Title: A0A075B7I6, Ig-like domain-containing protein, Sus scrofa

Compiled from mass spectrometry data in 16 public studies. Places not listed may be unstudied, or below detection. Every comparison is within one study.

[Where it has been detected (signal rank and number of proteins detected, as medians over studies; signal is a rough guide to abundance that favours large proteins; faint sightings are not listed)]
stomach fundus; no. 83 of 2400 (1 study)
ileum; no. 120 of 3300 (1 study)
duodenum; no. 150 of 3500 (1 study)
stomach pylorus; no. 170 of 3000 (1 study)
blood serum; no. 57 of 320 (1 study)
distal colon; no. 180 of 3200 (1 study)
ileal contents; no. 70 of 270 (1 study)
cecum; no. 250 of 3500 (1 study)
cerebrospinal fluid; no. 120 of 740 (1 study)
jejunum; no. 270 of 3500 (1 study)
proximal colon; no. 300 of 3500 (1 study)
fermented sausage (Sus scrofa with Lactococcus lactis); no. 290 of 1900 (1 study)
skeletal muscle; no. 240 of 780 (1 study)
heart; no. 490 of 2400 (1 study)
glomerulus; no. 460 of 1400 (1 study)
oocytes; no. 890 of 1700 (1 study)
skeletal muscle; no. 1200 of 3000 (1 study)
liver; no. 1100 of 1900 (1 study)
pancreas; no. 1900 of 6000 (1 study)
pituitary gland; no. 2400 of 6400 (1 study)

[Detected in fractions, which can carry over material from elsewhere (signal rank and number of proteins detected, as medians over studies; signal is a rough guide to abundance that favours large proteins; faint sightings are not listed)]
blood plasma, depleted of abundant proteins; no. 37 of 1100 (1 study)
blood serum, depleted of abundant proteins; no. 120 of 390 (1 study)

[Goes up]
240 days vs 60 days of age [backfat of Ningxiang barrow pigs]: 2.5-fold (n=3)
360 days vs 60 days of age [backfat of Ningxiang barrow pigs]: 2-fold (n=3)
Duchenne muscular dystrophy model (DMD exon 52 deletion) vs wild type [skeletal muscle (tibialis cranialis) of 3.5-month-old pigs]: 2.1-fold (n=3)